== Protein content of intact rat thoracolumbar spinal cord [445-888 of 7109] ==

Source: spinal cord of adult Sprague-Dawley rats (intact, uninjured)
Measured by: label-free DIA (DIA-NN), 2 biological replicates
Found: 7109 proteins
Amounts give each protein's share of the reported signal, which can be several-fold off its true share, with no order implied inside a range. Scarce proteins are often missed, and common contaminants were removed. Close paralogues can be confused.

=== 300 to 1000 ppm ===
Abcf2
Ak4
Akr7a2
Amacr
Ank2
Atl1
Atp5mg
Atp5pf
Atp6v1h
Basp1
Bicd2
Bsn
Cadm4
Cadps
Ccdc88a
Cdc42
Cltc
Copz2
Coq5
Cox6c2
Cpd
Cpne6
Ctbp1
Cyb5a
Ddah1
Dlst
Dnajc5
Dpysl3
Dstn
Dync1h1
Elp1
Eola2
Ephx1
Fth1
Gdi2
Gjc3
Gpd1
Gsta3
Gstm7
Hadha
Hdgf
Hmgb1
Hspa12a
Hsph1
Idh2
Ina
Inpp5j
Ipo7
Irs2
Katnal1
Kidins220
Kif5b
Kif5c
Kyat1
Man1b1
Map7d1
Mccc2
Mlycd
Napg
Ncam2
Ndufs2
Nsun4
Nup205
Ocrl
Pafah1b2
Pcbp1
Pcp4
Pdhb
Pdia3
Pdxkl1
Pfkm
Phf5a
Ppa2
Ppp2cb
Ppp3ca
Ppp5c
Prkra
Psmf1
Ptpn11
Pygm
Rab10
Rabgap1
Rabl6
Rap1a
Rbm17
Rhob
Rps6ka2
Rtn3
Rufy3
S100a11
S100a9
Sacs
Serpina3k
Serpina3m
Serpina6
Sh3gl2
Shtn1
Slc16a1
Slc25a12
Slc6a1
Snd1
Snrpd2
Sptbn1
Suclg1
Svip
Syne1
Tagln3
Taldo1
Tars2
Tbcb
Tecr
Tkt
Tln2
Tmcc2
Tnk2
Tnr
Tpd52l2
Tppp
Ttbk1
Ttr
Tubb2b
Ubash3b
Ube2o
Ubqln1
Uqcrb
Uqcrc2
Usp13
Vapb
Washc5
Xpo7
Ywhah
Ywhaq
Zfr

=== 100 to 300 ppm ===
A1i3
A1m
Abcd2
Abhd11
Abhd6
Acaa2
Acly
Acot11
Acot7
Acot9
Acp1
Acsbg1
Actr1a
Add1
Add2
Adnp
Ado
Agl
Agpat1
Ahsa1
Ahsg
Alg2
Angel2
Ap1b1
Ap2a1
Ap2a2
Aplp2
Aqp4
Arfgef1
Arhgap35
Arhgef11
Arhgef7
Asap1
Atg5
Atox1
Atp2b3
Atp5mk
Bcam
Bcas1
Bcas2
Bin1
Bmpr2
Bpgm
Bpnt1
C9h2orf72
Ca1
Cacna1b
Calcoco1
Camk1d
Camk2a
Camkk2
Camsap3
Cand1
Cap1
Cbr1l2
Cbr3
Cck
Cct8
Cdc42ep2
Cdc5l
Cdk5
Cend1
Ckap5
Clpb
Clta
Cltb
Clvs1
Cops2
Copz1
Cotl1
Cox5a
Cox7c
Csrp1
Cul5
Czib
Dap3
Dctn1
Ddi2
Ddr1
Dffa
Dhx30
Dip2c
Dlat
Dmxl2
Dnm3
Dpm3
Dpp6
Dpysl5
Dsp
Dst
Dynlt3
Eef1g
Eif2b5
Eif2s1
Eif4g2
Eif4g3
Eif5a
Eml4
Epb41l2
Epb41l3
Epm2a
Ercc4
Eri3
Erp44
Exoc7
Exoc8
Fh
Fkbp5
Flad1
Flnc
Fsd1
Fubp3
Ganab
Gcat
Gja1
Gmds
Gmpr2
Gng12
Golga3
Gpd1l
Gps1
Gripap1
Gsk3b
Gstm1
H1-4
Hadhb
Hap1
Hexb
Hibadh
Hnrnpa2b1
Hnrnph3
Hnrnpu
Idh3B
Igf2r
Ilk
Ilvbl
Itgb1
Ivd
Kctd16
Kif5a
Klc1
Ktn1
Lap3
Lars1
Lcp1
Lmna
Lmnb1
Lrp1
Lrsam1
Macf1
Man1a2
Map1b
Map2k1
Mapk1
Mapre1
Marcks
Matr3
Mcam
Mcts1
Mfn2
Mical1
Mrps27
Msn
Mt-co1
Mtch1
Mtrf1l
Mtx3
Myo18a
Naa35
Napsa
Ncald
Ncdn
Nckipsd
Ndrg1
Ndrg4
Ndufa10
Ndufa5
Ndufab1
Ndufb10
Ndufb4
Ndufs1
Ndufs4
Ndufs8
Nfasc
Nherf1
Nit2
Npepl1
Nt5c1a
Ogdhl
Optn
Otub1
P4hb
Padi2
Pafah1b1
Pals2
Pcdh7
Pcna
Pde1c
Pdpr
Pds5b
Pex5l
Phb1
Phgdh
Phyhipl
Pin1
Plekha6
Pls3
Ppil3
Ppp1r18
Ppp3r1
Prdx3
Prkg1
Psat1
Psma6
Psmb1
Psmc6
Psmd2
Ptms
Ptpra
Rab33b
Rab3a
Rab3gap2
Rab5a
Ralgapa1
Ran
Rap1b
Rap1gds1
Rapgef2
Rasa3
Rasgrf1
Reck
Reep5
Rexo2
Rhoa
Rhog
Rnf123
Rpa1
Rps28
Rps7
Ruvbl1
Ryr2
Sar1b
Sarm1
Sart1
Scrib
Scrn1
Sdha
Sdhb
Sec23a
Sec24a
Septin7
Septin8
Septin9
Sirt5
Skp1
Slc25a10
Slc25a17
Slc25a20
Slc2a1
Slmap
Snap29
Snta1
Spg7
Spon1
Spty2d1
Sqor
Srrm2
Ssrp1
Stat1
Stip1
Stk11
Stxbp3
Syn3
Sypl1
Syt1
Syt12
Syt3
Terf2ip
Them4
Tjp1
Tmed4
Tmed5
Tmem65
Tmem94
Tmpo
Tprg1l
Tpt1l2
Trappc3
Trappc8
Tsfm
Tuba8
Tufm
Uba6
Ube2i
Ube2l3
Ube2m
Ube4a
Ubqln2
Uchl3
Upf1
Uso1
Vapa
Vat1
Vat1l
Vcl
Vcp
Vim
Vps35l
Vps4a
Wdr1
Xpnpep1